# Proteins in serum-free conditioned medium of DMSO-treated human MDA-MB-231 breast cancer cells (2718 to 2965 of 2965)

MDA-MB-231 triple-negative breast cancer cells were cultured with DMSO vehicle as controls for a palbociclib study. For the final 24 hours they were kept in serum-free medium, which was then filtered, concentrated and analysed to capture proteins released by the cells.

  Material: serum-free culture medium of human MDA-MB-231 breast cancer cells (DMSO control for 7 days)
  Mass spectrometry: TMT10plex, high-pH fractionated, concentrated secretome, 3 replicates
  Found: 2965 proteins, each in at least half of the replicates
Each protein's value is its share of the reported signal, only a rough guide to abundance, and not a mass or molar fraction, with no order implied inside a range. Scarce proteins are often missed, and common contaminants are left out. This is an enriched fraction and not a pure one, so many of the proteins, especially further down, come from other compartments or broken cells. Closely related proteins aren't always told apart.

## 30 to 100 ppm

| Symbol | Name | Annotated in |
| --- | --- | --- |
| ACSF2 | Medium-chain acyl-CoA ligase ACSF2, mitochondrial | mitochondrion |
| ARMH3 | Armadillo-like helical domain-containing protein 3 | Golgi and cytoplasm |
| CAVIN3 | Caveolae-associated protein 3 | cytoplasm and membrane |
| CNOT10 | CCR4-NOT transcription complex subunit 10 | cytoplasm and nucleus |
| COA4 | Cytochrome c oxidase assembly factor 4 homolog, mitochondrial | mitochondrion |
| FTSJ1 | tRNA (cytidine(32)/guanosine(34)-2'-O)-methyltransferase | cytoplasm and nucleus |
| GNA14 | Guanine nucleotide-binding protein subunit alpha-14 |  |
| GOLIM4 | Golgi integral membrane protein 4 | Golgi and endosome membrane |
| LPXN | Leupaxin | cytoplasm and cell junction |
| MMP11 | Stromelysin-3 | secreted and extracellular space |
| NOP2 | 28S rRNA (cytosine(4447)-C(5))-methyltransferase | nucleus and nucleolus |
| NUP93 | Nuclear pore complex protein Nup93 | nucleus and nuclear pore complex |
| PPP1R13L | RelA-associated inhibitor | cytoplasm and nucleus |
| PRKAG1 | 5'-AMP-activated protein kinase subunit gamma-1 |  |
| PRTFDC1 | Phosphoribosyltransferase domain-containing protein 1 |  |
| RAB11FIP5 | Rab11 family-interacting protein 5 | cytoplasm and recycling endosome membrane |
| RAB2A | Ras-related protein Rab-2A | endoplasmic reticulum and melanosome |
| SMARCA1 | SWI/SNF-related matrix-associated actin-dependent regulator of chromatin subfamily A member 1 | nucleus and chromosome |
| SYMPK | Symplekin | cytoplasm and cytoskeleton |
| UBE4B | Ubiquitin conjugation factor E4 B | cytoplasm and nucleus |
| UBQLN2 | Ubiquilin-2 | cytoplasm and nucleus |
| ULBP3 | UL16-binding protein 3 | cell membrane |

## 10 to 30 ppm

| Gene | Description | Annotated in |
| --- | --- | --- |
| ACSF3 | Malonate--CoA ligase ACSF3, mitochondrial | mitochondrion |
| ACTN2 | Alpha-actinin-2 | cytoplasm and myofibril |
| AGFG2 | Arf-GAP domain and FG repeat-containing protein 2 |  |
| AGT | Angiotensinogen | secreted |
| AKR1C2 | Aldo-keto reductase family 1 member C2 | cytoplasm and cytosol |
| AKT1 | RAC-alpha serine/threonine-protein kinase | cytoplasm and nucleus |
| ANAPC13 | Anaphase-promoting complex subunit 13 | nucleus |
| AP1G2 | AP-1 complex subunit gamma-like 2 | Golgi and cytoplasmic vesicle membrane |
| ARF6 | ADP-ribosylation factor 6 | cytoplasm and cytosol |
| ARL8B | ADP-ribosylation factor-like protein 8B | late endosome membrane and lysosome |
| ASAP1 | Arf-GAP with SH3 domain, ANK repeat and PH domain-containing protein 1 | cytoplasm and membrane |
| ASAP2 | Arf-GAP with SH3 domain, ANK repeat and PH domain-containing protein 2 | cytoplasm and Golgi |
| ATE1 | Arginyl-tRNA--protein transferase 1 | nucleus and cytoplasm |
| ATG16L1 | Autophagy-related protein 16-1 | cytoplasm and preautophagosomal structure membrane |
| ATP12A | Potassium-transporting ATPase alpha chain 2 | apical cell membrane |
| ATP2B1 | Plasma membrane calcium-transporting ATPase 1 | cell membrane and basolateral cell membrane |
| BAG5 | BAG family molecular chaperone regulator 5 |  |
| BCL2L13 | Bcl-2-like protein 13 | mitochondrion and nucleus |
| BSDC1 | BSD domain-containing protein 1 |  |
| CALCOCO2 | Calcium-binding and coiled-coil domain-containing protein 2 | cytoplasm and perinuclear region |
| CAMK1 | Calcium/calmodulin-dependent protein kinase type 1 | cytoplasm and nucleus |
| CD276 | CD276 antigen | membrane |
| CD40 | Tumor necrosis factor receptor superfamily member 5 | cell membrane and secreted |
| CDK7 | Cyclin-dependent kinase 7 | nucleus and cytoplasm |
| CIAO2B | Cytosolic iron-sulfur assembly component 2B | nucleus and cytoplasm |
| COASY | Bifunctional coenzyme A synthase | cytoplasm and mitochondrion |
| COG7 | Conserved oligomeric Golgi complex subunit 7 | Golgi |
| COMMD1 | COMM domain-containing protein 1 | nucleus and cytoplasm |
| COPRS | Coordinator of PRMT5 and differentiation stimulator | nucleus |
| COPS7A | COP9 signalosome complex subunit 7a | cytoplasm and nucleus |
| CRYL1 | Lambda-crystallin homolog | cytoplasm |
| DNAAF10 | Dynein axonemal assembly factor 10 | dynein axonemal particle |
| DNAAF5 | Dynein axonemal assembly factor 5 | cytoplasm and dynein axonemal particle |
| DNAJC10 | DnaJ homolog subfamily C member 10 | endoplasmic reticulum |
| EFHD1 | EF-hand domain-containing protein D1 | mitochondrion |
| ELAC2 | Zinc phosphodiesterase ELAC protein 2 | mitochondrion and nucleus |
| ENDOD1 | Endonuclease domain-containing 1 protein | secreted |
| EPHA7 | Ephrin type-A receptor 7 | cell membrane |
| EPPK1 | Epiplakin | cytoplasm and cytoskeleton |
| ESYT2 | Extended synaptotagmin-2 | cell membrane and endoplasmic reticulum |
| ETHE1 | Persulfide dioxygenase ETHE1, mitochondrial | cytoplasm and nucleus |
| EXOC3 | Exocyst complex component 3 | cytoplasm and perinuclear region |
| EXOSC7 | Exosome complex component RRP42 | nucleus and nucleolus |
| FAM98A | Protein FAM98A |  |
| FAT3 | Protocadherin Fat 3 | membrane |
| FLAD1 | FAD synthase | mitochondrion and cytoplasm |
| FLOT2 | Flotillin-2 | cell membrane and membrane |
| FLT4 | Vascular endothelial growth factor receptor 3 | cell membrane and cytoplasm |
| FMR1 | Fragile X messenger ribonucleoprotein 1 | cytoplasm and cytoplasmic ribonucleoprotein granule |
| FYCO1 | FYVE and coiled-coil domain-containing protein 1 | cytoplasmic vesicle and autophagosome |
| GALK2 | N-acetylgalactosamine kinase |  |
| GATD1 | Glutamine amidotransferase-like class 1 domain-containing protein 1 | secreted and early endosome |
| GBP2 | Guanylate-binding protein 2 | cytoplasmic vesicle membrane and Golgi |
| GEMIN5 | Gem-associated protein 5 | nucleus and nucleoplasm |
| GID8 | Glucose-induced degradation protein 8 homolog | cytoplasm and nucleus |
| GIT1 | ARF GTPase-activating protein GIT1 | cytoplasm and synapse |
| GMFG | Glia maturation factor gamma |  |
| GOLGA3 | Golgin subfamily A member 3 | cytoplasm and Golgi |
| GPHN | Gephyrin | postsynaptic cell membrane and cell membrane |
| GSTA1 | Glutathione S-transferase A1 | cytoplasm |
| GSTM4 | Glutathione S-transferase Mu 4 | cytoplasm |
| HACD3 | Very-long-chain (3R)-3-hydroxyacyl-CoA dehydratase 3 | endoplasmic reticulum |
| HADHA | Trifunctional enzyme subunit alpha, mitochondrial | mitochondrion |
| HDAC2 | Histone deacetylase 2 | nucleus and cytoplasm |
| HRAS | GTPase HRas | cell membrane and Golgi |
| HSDL2 | Hydroxysteroid dehydrogenase-like protein 2 | peroxisome and mitochondrion |
| HSP90B2P | Putative endoplasmin-like protein |  |
| HTT | Huntingtin | cytoplasm and nucleus |
| IMPDH1 | Inosine-5'-monophosphate dehydrogenase 1 | cytoplasm and nucleus |
| INPP4B | Inositol polyphosphate 4-phosphatase type II |  |
| IQGAP3 | Ras GTPase-activating-like protein IQGAP3 |  |
| KATNAL1 | Katanin p60 ATPase-containing subunit A-like 1 | cytoplasm and cytoskeleton |
| KCTD5 | BTB/POZ domain-containing protein KCTD5 | cytoplasm and cytosol |
| KIF1C | Kinesin-like protein KIF1C | cytoplasm and cytoskeleton |
| LGALSL | Galectin-related protein |  |
| LHPP | Phospholysine phosphohistidine inorganic pyrophosphate phosphatase | cytoplasm and nucleus |
| LRRC57 | Leucine-rich repeat-containing protein 57 | membrane |
| LTBR | Tumor necrosis factor receptor superfamily member 3 | membrane |
| LUC7L | Putative RNA-binding protein Luc7-like 1 |  |
| LUC7L2 | Putative RNA-binding protein Luc7-like 2 | nucleus and nucleoplasm |
| MAP4K5 | Mitogen-activated protein kinase kinase kinase kinase 5 | cytoplasm |
| MMP15 | Matrix metalloproteinase-15 | membrane |
| MROH1 | Maestro heat-like repeat-containing protein family member 1 | lysosome |
| MRRF | Ribosome-recycling factor, mitochondrial | mitochondrion |
| MXRA7 | Matrix-remodeling-associated protein 7 | membrane |
| MYO18B | Unconventional myosin-XVIIIb | cytoplasm and nucleus |
| NAA16 | N-alpha-acetyltransferase 16, NatA auxiliary subunit |  |
| NAXD | ATP-dependent (S)-NAD(P)H-hydrate dehydratase | mitochondrion |
| NBR1 | Next to BRCA1 gene 1 protein | cytoplasm and cytoplasmic vesicle |
| NCAPD2 | Condensin complex subunit 1 | nucleus and cytoplasm |
| NDUFV2 | NADH dehydrogenase [ubiquinone] flavoprotein 2, mitochondrial | mitochondrion |
| NELFCD | Negative elongation factor C/D | nucleus |
| NNMT | Nicotinamide N-methyltransferase | cytoplasm |
| NOP16 | Nucleolar protein 16 | nucleus and nucleolus |
| NPDC1 | Neural proliferation differentiation and control protein 1 | membrane |
| NPEPL1 | Probable aminopeptidase NPEPL1 |  |
| NRCAM | Neuronal cell adhesion molecule | cell membrane and cell projection |
| NUDT19 | Acyl-coenzyme A diphosphatase NUDT19 | peroxisome |
| OVCA2 | Esterase OVCA2 |  |
| OXR1 | Oxidation resistance protein 1 | mitochondrion |
| PABPC5 | Polyadenylate-binding protein 5 | cytoplasm and mitochondrion |
| PAPOLA | Poly(A) polymerase alpha | cytoplasm and nucleus |
| PARP4 | Protein mono-ADP-ribosyltransferase PARP4 | cytoplasm and nucleus |
| PC | Pyruvate carboxylase, mitochondrial | mitochondrion |
| PCDHB2 | Protocadherin beta-2 | cell membrane |
| PCSK5 | Proprotein convertase subtilisin/kexin type 5 | secreted and endomembrane system |
| PDCD1LG2 | Programmed cell death 1 ligand 2 | secreted and endomembrane system |
| PDP1 | [Pyruvate dehydrogenase [acetyl-transferring]]-phosphatase 1, mitochondrial | mitochondrion |
| PI3 | Elafin | secreted |
| PLXNA3 | Plexin-A3 | cell membrane |
| POLR2E | DNA-directed RNA polymerases I, II, and III subunit RPABC1 | nucleus and nucleolus |
| POLR2I | DNA-directed RNA polymerase II subunit RPB9 | nucleus and nucleolus |
| POR | NADPH--cytochrome P450 reductase | endoplasmic reticulum |
| PPP1R21 | Protein phosphatase 1 regulatory subunit 21 | early endosome |
| PPP2R5C | Serine/threonine-protein phosphatase 2A 56 kDa regulatory subunit gamma isoform | nucleus and chromosome |
| PPP3CC | Serine/threonine-protein phosphatase 2B catalytic subunit gamma isoform | mitochondrion |
| PRMT3 | Protein arginine N-methyltransferase 3 | cytoplasm and cytosol |
| PRTG | Protogenin | membrane |
| PSMG2 | Proteasome assembly chaperone 2 | nucleus |
| PSMG3 | Proteasome assembly chaperone 3 |  |
| RAB2B | Ras-related protein Rab-2B | cell membrane and endoplasmic reticulum |
| RAB6D | Ras-related protein Rab-6D |  |
| RAB8B | Ras-related protein Rab-8B | cell membrane and cytoplasmic vesicle |
| RALB | Ras-related protein Ral-B | cell membrane and midbody |
| RBMXL1 | RNA binding motif protein, X-linked-like-1 | nucleus |
| REEP5 | Receptor expression-enhancing protein 5 | endoplasmic reticulum and sarcoplasmic reticulum membrane |
| RFC4 | Replication factor C subunit 4 | nucleus |
| RPL22 | Large ribosomal subunit protein eL22 | cytoplasm |
| RPP40 | Ribonuclease P protein subunit p40 | nucleus and nucleolus |
| RPRD1A | Regulation of nuclear pre-mRNA domain-containing protein 1A | nucleus |
| SAMD9 | Sterile alpha motif domain-containing protein 9 | cytoplasm |
| SAR1B | Small COPII coat GTPase SAR1B | endoplasmic reticulum and Golgi |
| SEC24B | Protein transport protein Sec24B | cytoplasmic vesicle and copii-coated vesicle membrane |
| SKIC3 | Superkiller complex protein 3 | cytoplasm and nucleus |
| SLC12A2 | Solute carrier family 12 member 2 | basolateral cell membrane |
| SLITRK5 | SLIT and NTRK-like protein 5 | membrane |
| SLPI | Antileukoproteinase | secreted |
| SMAP2 | Stromal membrane-associated protein 2 | cytoplasm |
| SMARCA5 | SWI/SNF-related matrix-associated actin-dependent regulator of chromatin subfamily A member 5 | nucleus and chromosome |
| SMARCE1 | SWI/SNF-related matrix-associated actin-dependent regulator of chromatin subfamily E member 1 | nucleus |
| SMTN | Smoothelin | cytoplasm and cytoskeleton |
| SNRPD1 | Small nuclear ribonucleoprotein Sm D1 | cytoplasm and cytosol |
| SOAT1 | Sterol O-acyltransferase 1 | endoplasmic reticulum |
| SPG21 | Maspardin | cytoplasm and cytosol |
| SPRYD7 | SPRY domain-containing protein 7 |  |
| SRPK1 | SRSF protein kinase 1 | cytoplasm and nucleus |
| SRSF7 | Serine/arginine-rich splicing factor 7 | nucleus and cytoplasm |
| STAT6 | Signal transducer and activator of transcription 6 | cytoplasm and nucleus |
| STEAP3 | Metalloreductase STEAP3 | endosome membrane |
| STK4 | Serine/threonine-protein kinase 4 | cytoplasm and nucleus |
| SUOX | Sulfite oxidase, mitochondrial | mitochondrion |
| TAB1 | TGF-beta-activated kinase 1 and MAP3K7-binding protein 1 | cytoplasm and cytosol |
| TBC1D23 | TBC1 domain family member 23 | Golgi and cytoplasmic vesicle |
| TFF3 | Trefoil factor 3 | secreted and extracellular space |
| THOC6 | THO complex subunit 6 | nucleus |
| TIMM44 | Mitochondrial import inner membrane translocase subunit TIM44 | mitochondrion |
| TIMM8A | Mitochondrial import inner membrane translocase subunit Tim8 A | mitochondrion |
| TJP2 | Tight junction protein 2 | cell junction and adherens junction |
| TMED10 | Transmembrane emp24 domain-containing protein 10 | endoplasmic reticulum and Golgi |
| TOM1 | Target of Myb1 membrane trafficking protein | cytoplasm and endosome membrane |
| TP53BP1 | TP53-binding protein 1 | nucleus and chromosome |
| TPM2 | Tropomyosin beta chain | cytoplasm and cytoskeleton |
| TRIM16 | Tripartite motif-containing protein 16 | cytoplasm |
| TRMT11 | tRNA (guanine(10)-N(2))-methyltransferase TRMT11 | cytoplasm |
| TUBB8 | Tubulin beta-8 chain | cytoplasm and cytoskeleton |
| UBA52 | Ubiquitin-ribosomal protein eL40 fusion protein | cytoplasm and nucleus |
| UBAP1 | Ubiquitin-associated protein 1 | cytoplasm and cytosol |
| UBE2E2 | Ubiquitin-conjugating enzyme E2 E2 |  |
| UBE2L5 | Ubiquitin-conjugating enzyme E2 L5 |  |
| UBQLN4 | Ubiquilin-4 | nucleus and cytoplasm |
| URI1 | Unconventional prefoldin RPB5 interactor 1 | nucleus and cytoplasm |
| USP11 | Ubiquitin carboxyl-terminal hydrolase 11 | nucleus and cytoplasm |
| USP9Y | Ubiquitin carboxyl-terminal hydrolase 9Y |  |
| VPS16 | Vacuolar protein sorting-associated protein 16 homolog | late endosome membrane and lysosome |
| VPS18 | Vacuolar protein sorting-associated protein 18 homolog | late endosome membrane and lysosome |
| VPS25 | Vacuolar protein-sorting-associated protein 25 | cytoplasm and endosome membrane |
| VPS28 | Vacuolar protein sorting-associated protein 28 homolog | cell membrane and late endosome membrane |
| VPS33A | Vacuolar protein sorting-associated protein 33A | cytoplasmic vesicle and late endosome membrane |
| VPS37B | Vacuolar protein sorting-associated protein 37B | late endosome membrane |
| WDR6 | tRNA (34-2'-O)-methyltransferase regulator WDR6 | cytoplasm |
| WWP2 | NEDD4-like E3 ubiquitin-protein ligase WWP2 | nucleus |
| XIAP | E3 ubiquitin-protein ligase XIAP | cytoplasm and nucleus |
| YTHDF1 | YTH domain-containing family protein 1 | cytoplasm and p-body |
| ZC3HAV1 | Zinc finger CCCH-type antiviral protein 1 | cytoplasm and nucleus |
| ZDHHC5 | Palmitoyltransferase ZDHHC5 | cell membrane and synapse |
| ZFPL1 | Zinc finger protein-like 1 | Golgi |
| ZW10 | Centromere/kinetochore protein zw10 homolog | cytoplasm and endoplasmic reticulum |
| ZWILCH | Protein zwilch homolog | chromosome and centromere |

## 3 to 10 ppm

| Symbol | Protein | Annotated in |
| --- | --- | --- |
| ATP2B4 | Plasma membrane calcium-transporting ATPase 4 | cell membrane and cell projection |
| BMP2K | BMP-2-inducible protein kinase | nucleus |
| CSTF2T | Cleavage stimulation factor subunit 2 tau variant | nucleus |
| CTNNA2 | Catenin alpha-2 | cell membrane and cytoplasm |
| CXCL3 | C-X-C motif chemokine 3 | secreted |
| EPG5 | Ectopic P granules protein 5 homolog | cytoplasm and perinuclear region |
| EPHA5 | Ephrin type-A receptor 5 | cell membrane and cell projection |
| FBXL12 | F-box/LRR-repeat protein 12 |  |
| FERMT1 | Fermitin family homolog 1 | cytoplasm and cytoskeleton |
| GABARAPL1 | Gamma-aminobutyric acid receptor-associated protein-like 1 | cytoplasmic vesicle and autophagosome |
| GNAI3 | Guanine nucleotide-binding protein G(i) subunit alpha-3 | cytoplasm and cell membrane |
| GSK3B | Glycogen synthase kinase-3 beta | cytoplasm and nucleus |
| GYS1 | Glycogen [starch] synthase, muscle |  |
| HSPA6 | Heat shock 70 kDa protein 6 |  |
| ITM2C | Integral membrane protein 2C | lysosome and cell membrane |
| MANSC1 | MANSC domain-containing protein 1 | membrane |
| ME3 | NADP-dependent malic enzyme, mitochondrial | mitochondrion |
| PCNT | Pericentrin | cytoplasm and cytoskeleton |
| PIK3R2 | Phosphatidylinositol 3-kinase regulatory subunit beta |  |
| PLXND1 | Plexin-D1 | cell membrane and cell projection |
| POP1 | Ribonucleases P/MRP protein subunit POP1 | nucleus and nucleolus |
| PPIAL4H | Peptidyl-prolyl cis-trans isomerase A-like 4H | cytoplasm |
| RBKS | Ribokinase | cytoplasm and nucleus |
| ROBO2 | Roundabout homolog 2 | membrane |
| SKIC2 | Superkiller complex protein 2 | nucleus and cytoplasm |
| SON | Protein SON | nucleus |
| SP100 | Nuclear autoantigen Sp-100 | nucleus and pml body |
| SPANXC | Sperm protein associated with the nucleus on the X chromosome C | cytoplasm and nucleus |
| SPC24 | Kinetochore protein Spc24 | nucleus and chromosome |
| STRN4 | Striatin-4 | cytoplasm |
| TJP1 | Tight junction protein 1 | cell membrane and cell junction |
| TLL1 | Tolloid-like protein 1 | secreted |
| WASHC2A | WASH complex subunit 2A | early endosome membrane and cell membrane |
| YLPM1 | YLP motif-containing protein 1 | nucleus |

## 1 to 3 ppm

| Gene | Name | Annotated in |
| --- | --- | --- |
| AAK1 | AP2-associated protein kinase 1 | cell membrane and membrane |
| CPNE3 | Copine-3 | nucleus and cytoplasm |
| WASHC2C | WASH complex subunit 2C | early endosome membrane and cell membrane |

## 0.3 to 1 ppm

| Symbol | Protein | Annotated in |
| --- | --- | --- |
| ADGRE2 | Adhesion G protein-coupled receptor E2 | cell membrane and cell projection |